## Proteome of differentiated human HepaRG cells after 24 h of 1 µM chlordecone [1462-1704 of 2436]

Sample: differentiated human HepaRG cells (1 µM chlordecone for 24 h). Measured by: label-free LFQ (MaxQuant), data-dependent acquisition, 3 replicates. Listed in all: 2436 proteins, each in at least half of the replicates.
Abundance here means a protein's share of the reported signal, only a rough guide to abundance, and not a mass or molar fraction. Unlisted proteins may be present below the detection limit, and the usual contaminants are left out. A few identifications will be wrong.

EIF5B – Eukaryotic translation initiation factor 5B [88 ppm]
AP1G1 – AP-1 complex subunit gamma-1 [88 ppm]
CNP – 2',3'-cyclic-nucleotide 3'-phosphodiesterase [88 ppm]
ITGA1 – Integrin alpha-1 [88 ppm]
PFAS – Phosphoribosylformylglycinamidine synthase [88 ppm]
SNX2 – Sorting nexin-2 [87 ppm]
STUB1 – E3 ubiquitin-protein ligase CHIP [87 ppm]
SNX6 – Sorting nexin-6 [87 ppm]
NDUFA12 – NADH dehydrogenase [ubiquinone] 1 alpha subcomplex subunit 12 [87 ppm]
CORO1C – Coronin-1C [87 ppm]
CPQ – Carboxypeptidase Q [87 ppm]
ATXN10 – Ataxin-10 [87 ppm]
LRRC47 – Leucine-rich repeat-containing protein 47 [87 ppm]
SCAMP2 – Secretory carrier-associated membrane protein 2 [87 ppm]
AKR1C4 – Aldo-keto reductase family 1 member C4 [87 ppm]
DDRGK1 – DDRGK domain-containing protein 1 [87 ppm]
CKB – Creatine kinase B-type [87 ppm]
IPO7 – Importin-7 [87 ppm]
NDUFC2/NDUFC2-KCTD14 – NADH dehydrogenase [ubiquinone] 1 subunit C2 [87 ppm]
HDAC1 – Histone deacetylase 1 [86 ppm]
NDUFB3 – NADH dehydrogenase [ubiquinone] 1 beta subcomplex subunit 3 [86 ppm]
VBP1 – Prefoldin subunit 3 [86 ppm]
RBBP4 – Histone-binding protein RBBP4 [86 ppm]
PDPR – Pyruvate dehydrogenase phosphatase regulatory subunit, mitochondrial [86 ppm]
SMS – Spermine synthase [86 ppm]
LSM2 – U6 snRNA-associated Sm-like protein LSm2 [86 ppm]
CDK5 – Cyclin-dependent kinase 5 [86 ppm]
GNAO1 – Guanine nucleotide-binding protein G(o) subunit alpha [86 ppm]
EMC2 – ER membrane protein complex subunit 2 [85 ppm]
TOM1 – Target of Myb1 membrane trafficking protein [85 ppm]
AP2M1 – AP-2 complex subunit mu [85 ppm]
TMPO – Lamina-associated polypeptide 2, isoforms beta/gamma [85 ppm]
PGAM5 – Serine/threonine-protein phosphatase PGAM5, mitochondrial [85 ppm]
ABCC3 – ATP-binding cassette sub-family C member 3 [85 ppm]
RMDN1 – Regulator of microtubule dynamics protein 1 [85 ppm]
PUF60 – Poly(U)-binding-splicing factor PUF60 [85 ppm]
AP1M1 – AP-1 complex subunit mu-1 [85 ppm]
SH3BGRL – Adapter SH3BGRL [85 ppm]
PAFAH1B3 – Platelet-activating factor acetylhydrolase IB subunit alpha1 [84 ppm]
PON3 – Serum paraoxonase/lactonase 3 [84 ppm]
PSMD9 – 26S proteasome non-ATPase regulatory subunit 9 [84 ppm]
TRMT112 – Multifunctional methyltransferase subunit TRM112-like protein [84 ppm]
RETSAT – All-trans-retinol 13,14-reductase [84 ppm]
COMTD1 – Catechol O-methyltransferase domain-containing protein 1 [84 ppm]
SLC37A4 – Glucose-6-phosphate exchanger SLC37A4 [84 ppm]
GSTT2B/GSTT2 – Glutathione S-transferase theta-2B [84 ppm]
AP1S1 – AP-1 complex subunit sigma-1A [84 ppm]
TIMM23/TIMM23B – Mitochondrial import inner membrane translocase subunit Tim23 [84 ppm]
UFL1 – E3 UFM1-protein ligase 1 [84 ppm]
ATP6V1G1 – V-type proton ATPase subunit G 1 [84 ppm]
PMPCB – Mitochondrial-processing peptidase subunit beta [83 ppm]
SRSF6 – Serine/arginine-rich splicing factor 6 [83 ppm]
VPS25 – Vacuolar protein-sorting-associated protein 25 [83 ppm]
MRPS34 – Small ribosomal subunit protein mS34 [83 ppm]
PFDN2 – Prefoldin subunit 2 [83 ppm]
DNAJC3 – DnaJ homolog subfamily C member 3 [83 ppm]
ZMPSTE24 – CAAX prenyl protease 1 homolog [83 ppm]
CCDC47 – PAT complex subunit CCDC47 [83 ppm]
ZRANB2 – Zinc finger Ran-binding domain-containing protein 2 [83 ppm]
XPNPEP1 – Xaa-Pro aminopeptidase 1 [83 ppm]
ETNK2 – Ethanolamine kinase 2 [83 ppm]
SF1 – Splicing factor 1 [83 ppm]
MRPL37 – Large ribosomal subunit protein mL37 [82 ppm]
CDIPT – CDP-diacylglycerol--inositol 3-phosphatidyltransferase [82 ppm]
OGDHL – 2-oxoglutarate dehydrogenase-like, mitochondrial [82 ppm]
STT3B – Dolichyl-diphosphooligosaccharide--protein glycosyltransferase subunit STT3B [82 ppm]
SRP68 – Signal recognition particle subunit SRP68 [82 ppm]
STMN1 – Stathmin [82 ppm]
PRPS1 – Ribose-phosphate pyrophosphokinase 1 [82 ppm]
LYPLAL1 – Lysophospholipase-like protein 1 [82 ppm]
NOL3 – Nucleolar protein 3 [82 ppm]
MRPS35 – Small ribosomal subunit protein mS35 [82 ppm]
SIAE – Sialate O-acetylesterase [81 ppm]
MRPS16 – Small ribosomal subunit protein bS16m [81 ppm]
RHEB – GTP-binding protein Rheb [81 ppm]
CISD2 – CDGSH iron-sulfur domain-containing protein 2 [81 ppm]
IST1 – IST1 homolog [81 ppm]
NPLOC4 – Nuclear protein localization protein 4 homolog [81 ppm]
GFM1 – Elongation factor G, mitochondrial [81 ppm]
ERG28 – Ergosterol biosynthetic protein 28 homolog [81 ppm]
OXA1L – Mitochondrial inner membrane protein OXA1L [81 ppm]
MGST2 – Microsomal glutathione S-transferase 2 [81 ppm]
PON1 – Serum paraoxonase/arylesterase 1 [81 ppm]
PPIL1 – Peptidyl-prolyl cis-trans isomerase-like 1 [81 ppm]
ECHDC2 – Enoyl-CoA hydratase domain-containing protein 2, mitochondrial [81 ppm]
BCKDK – Branched-chain alpha-ketoacid dehydrogenase kinase [81 ppm]
GLG1 – Golgi apparatus protein 1 [80 ppm]
MSMO1 – Methylsterol monooxygenase 1 [80 ppm]
MRPL15 – Large ribosomal subunit protein uL15m [80 ppm]
BCS1L – Mitochondrial chaperone BCS1 [80 ppm]
TPMT – Thiopurine S-methyltransferase [80 ppm]
ARF3 – ADP-ribosylation factor 3 [80 ppm]
UFC1 – Ubiquitin-fold modifier-conjugating enzyme 1 [80 ppm]
RPS6KA3 – Ribosomal protein S6 kinase alpha-3 [80 ppm]
SSRP1 – FACT complex subunit SSRP1 [80 ppm]
FERMT2 – Fermitin family homolog 2 [79 ppm]
PAK2 – Serine/threonine-protein kinase PAK 2 [79 ppm]
UPB1 – Beta-ureidopropionase [79 ppm]
MRPL41 – Large ribosomal subunit protein mL41 [79 ppm]
TMX1 – Thioredoxin-related transmembrane protein 1 [79 ppm]
ARFIP1 – Arfaptin-1 [79 ppm]
RTN4IP1 – NAD(P)H oxidoreductase RTN4IP1, mitochondrial [79 ppm]
DAP3 – Small ribosomal subunit protein mS29 [79 ppm]
UPF1 – Regulator of nonsense transcripts 1 [79 ppm]
GPD2 – Glycerol-3-phosphate dehydrogenase, mitochondrial [79 ppm]
SIGMAR1 – Sigma non-opioid intracellular receptor 1 [78 ppm]
PTCD3 – Small ribosomal subunit protein mS39 [78 ppm]
MRPS9 – Small ribosomal subunit protein uS9m [78 ppm]
MVK – Mevalonate kinase [78 ppm]
HDHD2 – Haloacid dehalogenase-like hydrolase domain-containing protein 2 [78 ppm]
EIF4G2 – Eukaryotic translation initiation factor 4 gamma 2 [78 ppm]
BAG2 – BAG family molecular chaperone regulator 2 [78 ppm]
ADRM1 – Proteasomal ubiquitin receptor ADRM1 [78 ppm]
AGPS – Alkyldihydroxyacetonephosphate synthase, peroxisomal [77 ppm]
MRPL47 – Large ribosomal subunit protein uL29m [77 ppm]
HSD17B8 – (3R)-3-hydroxyacyl-CoA dehydrogenase [77 ppm]
BET1 – BET1 homolog [77 ppm]
DCTN1 – Dynactin subunit 1 [77 ppm]
NDUFAF2 – NADH dehydrogenase [ubiquinone] 1 alpha subcomplex assembly factor 2 [77 ppm]
GMPS – GMP synthase [glutamine-hydrolyzing] [77 ppm]
LIMS1 – LIM and senescent cell antigen-like-containing domain protein 1 [77 ppm]
ACOT7 – Cytosolic acyl coenzyme A thioester hydrolase [77 ppm]
UBAP2L – Ubiquitin-associated protein 2-like [77 ppm]
PRODH – Proline dehydrogenase 1, mitochondrial [77 ppm]
RRAS – Ras-related protein R-Ras [76 ppm]
GNMT – Glycine N-methyltransferase [76 ppm]
DTYMK – Thymidylate kinase [76 ppm]
MRPL58 – Large ribosomal subunit protein mL62 [76 ppm]
HSPH1 – Heat shock protein 105 kDa [76 ppm]
HEBP1 – Heme-binding protein 1 [76 ppm]
SRSF5 – Serine/arginine-rich splicing factor 5 [76 ppm]
PEA15 – Astrocytic phosphoprotein PEA-15 [76 ppm]
RBX1 – E3 ubiquitin-protein ligase RBX1 [76 ppm]
SNX12 – Sorting nexin-12 [75 ppm]
SRP54 – Signal recognition particle subunit SRP54 [75 ppm]
RCC2 – Protein RCC2 [75 ppm]
ABHD11 – sn-1-specific diacylglycerol lipase ABHD11 [75 ppm]
LAMTOR1 – Ragulator complex protein LAMTOR1 [75 ppm]
PFDN6 – Prefoldin subunit 6 [75 ppm]
DFFA – DNA fragmentation factor subunit alpha [75 ppm]
PMM2 – Phosphomannomutase 2 [75 ppm]
MAVS – Mitochondrial antiviral-signaling protein [75 ppm]
M6PR – Cation-dependent mannose-6-phosphate receptor [75 ppm]
SF3B2 – Splicing factor 3B subunit 2 [75 ppm]
MCU – Calcium uniporter protein, mitochondrial [75 ppm]
COQ5 – 2-methoxy-6-polyprenyl-1,4-benzoquinol methylase, mitochondrial [75 ppm]
NUDT2 – Bis(5'-nucleosyl)-tetraphosphatase [asymmetrical] [74 ppm]
GSDMD – Gasdermin-D [74 ppm]
PPP3R1 – Calcineurin subunit B type 1 [74 ppm]
GTF2I – General transcription factor II-I [74 ppm]
MRPS21 – Small ribosomal subunit protein bS21m [74 ppm]
SEC23B – Protein transport protein Sec23B [74 ppm]
ATP6V1H – V-type proton ATPase subunit H [74 ppm]
PSMB9 – Proteasome subunit beta type-9 [74 ppm]
DDX6 – Probable ATP-dependent RNA helicase DDX6 [74 ppm]
COPS4 – COP9 signalosome complex subunit 4 [74 ppm]
BST2 – Bone marrow stromal antigen 2 [74 ppm]
MRPS18B – Small ribosomal subunit protein mS40 [73 ppm]
MRPS28 – Small ribosomal subunit protein bS1m [73 ppm]
NQO2 – Ribosyldihydronicotinamide dehydrogenase [quinone] [73 ppm]
MAP2K1 – Dual specificity mitogen-activated protein kinase kinase 1 [73 ppm]
MRPL38 – Large ribosomal subunit protein mL38 [73 ppm]
DNM2 – Dynamin-2 [73 ppm]
AADAC – Arylacetamide deacetylase [73 ppm]
PRMT5 – Protein arginine N-methyltransferase 5 [73 ppm]
MTHFS – 5-formyltetrahydrofolate cyclo-ligase [73 ppm]
PLS1 – Plastin-1 [73 ppm]
ABCB1 – ATP-dependent translocase ABCB1 [73 ppm]
GRSF1 – G-rich sequence factor 1 [73 ppm]
ATAD3A – ATPase family AAA domain-containing protein 3A [73 ppm]
APPL2 – DCC-interacting protein 13-beta [73 ppm]
HM13 – Signal peptide peptidase [72 ppm]
CPNE1 – Copine-1 [72 ppm]
MRPS23 – Small ribosomal subunit protein mS23 [72 ppm]
MRPL14 – Large ribosomal subunit protein uL14m [72 ppm]
MRPS14 – Small ribosomal subunit protein uS14m [72 ppm]
NMT1 – Glycylpeptide N-tetradecanoyltransferase 1 [72 ppm]
MRPS2 – Small ribosomal subunit protein uS2m [72 ppm]
UBLCP1 – Ubiquitin-like domain-containing CTD phosphatase 1 [72 ppm]
H3-3A/H3C15/H3-4/… – Histone H3.3 [72 ppm]
MRPL49 – Large ribosomal subunit protein mL49 [72 ppm]
COPS3 – COP9 signalosome complex subunit 3 [72 ppm]
POLDIP2 – Polymerase delta-interacting protein 2 [72 ppm]
NHERF2 – Na(+)/H(+) exchange regulatory cofactor NHE-RF2 [72 ppm]
TMOD3 – Tropomodulin-3 [71 ppm]
GPS1 – COP9 signalosome complex subunit 1 [71 ppm]
PPP1CA – Serine/threonine-protein phosphatase PP1-alpha catalytic subunit [71 ppm]
ABCC2 – ATP-binding cassette sub-family C member 2 [71 ppm]
SARNP – SAP domain-containing ribonucleoprotein [71 ppm]
USP9X – Ubiquitin carboxyl-terminal hydrolase 9X [71 ppm]
UCHL3 – Ubiquitin carboxyl-terminal hydrolase isozyme L3 [71 ppm]
DNAJB1 – DnaJ homolog subfamily B member 1 [71 ppm]
FMO5 – Flavin-containing monooxygenase 5 [71 ppm]
TPP2 – Tripeptidyl-peptidase 2 [71 ppm]
NIPSNAP2 – Protein NipSnap homolog 2 [71 ppm]
VAT1 – Synaptic vesicle membrane protein VAT-1 homolog [70 ppm]
COPS6 – COP9 signalosome complex subunit 6 [70 ppm]
PRKAA1 – 5'-AMP-activated protein kinase catalytic subunit alpha-1 [70 ppm]
BIN1 – Myc box-dependent-interacting protein 1 [70 ppm]
CARS1 – Cysteine--tRNA ligase, cytoplasmic [70 ppm]
ATP1B3 – Sodium/potassium-transporting ATPase subunit beta-3 [70 ppm]
LMNB1 – Lamin-B1 [70 ppm]
PPM1A – Protein phosphatase 1A [70 ppm]
SAE1 – SUMO-activating enzyme subunit 1 [70 ppm]
SF3A3 – Splicing factor 3A subunit 3 [70 ppm]
XRN2 – 5'-3' exoribonuclease 2 [70 ppm]
UFD1 – Ubiquitin recognition factor in ER-associated degradation protein 1 [69 ppm]
TSNAX – Translin-associated protein X [69 ppm]
BZW2 – eIF5-mimic protein 1 [69 ppm]
SUPT16H – FACT complex subunit SPT16 [69 ppm]
DNM1L – Dynamin-1-like protein [69 ppm]
SF3B3 – Splicing factor 3B subunit 3 [69 ppm]
CYP2C9 – Cytochrome P450 2C9 [69 ppm]
EML4 – Echinoderm microtubule-associated protein-like 4 [69 ppm]
ABCF2 – ATP-binding cassette sub-family F member 2 [69 ppm]
MRPL19 – Large ribosomal subunit protein bL19m [69 ppm]
PXN – Paxillin [69 ppm]
MATR3 – Matrin-3 [69 ppm]
FAM120A – Constitutive coactivator of PPAR-gamma-like protein 1 [69 ppm]
UBA3 – NEDD8-activating enzyme E1 catalytic subunit [69 ppm]
PRKAG1 – 5'-AMP-activated protein kinase subunit gamma-1 [68 ppm]
CLTB – Clathrin light chain B [68 ppm]
AP3M1 – AP-3 complex subunit mu-1 [68 ppm]
DPP7 – Dipeptidyl peptidase 2 [68 ppm]
ANKFY1 – Rabankyrin-5 [68 ppm]
EMD – Emerin [68 ppm]
ATG7 – Ubiquitin-like modifier-activating enzyme ATG7 [68 ppm]
CTPS1 – CTP synthase 1 [68 ppm]
ARMC1 – Armadillo repeat-containing protein 1 [68 ppm]
UAP1 – UDP-N-acetylhexosamine pyrophosphorylase [68 ppm]
MRPS5 – Small ribosomal subunit protein uS5m [68 ppm]
ACADS – Short-chain specific acyl-CoA dehydrogenase, mitochondrial [68 ppm]
NOMO3/NOMO2 – BOS complex subunit NOMO3 [68 ppm]
HAAO – 3-hydroxyanthranilate 3,4-dioxygenase [68 ppm]
TMEM43 – Transmembrane protein 43 [67 ppm]
LAMTOR2 – Ragulator complex protein LAMTOR2 [67 ppm]
ELAC2 – Zinc phosphodiesterase ELAC protein 2 [67 ppm]
TMX2 – Thioredoxin-related transmembrane protein 2 [67 ppm]
HDAC6 – Protein deacetylase HDAC6 [67 ppm]
NTPCR – Cancer-related nucleoside-triphosphatase [66 ppm]
GUK1 – Guanylate kinase [66 ppm]
MAP2K2 – Dual specificity mitogen-activated protein kinase kinase 2 [66 ppm]
SERPING1 – Plasma protease C1 inhibitor [66 ppm]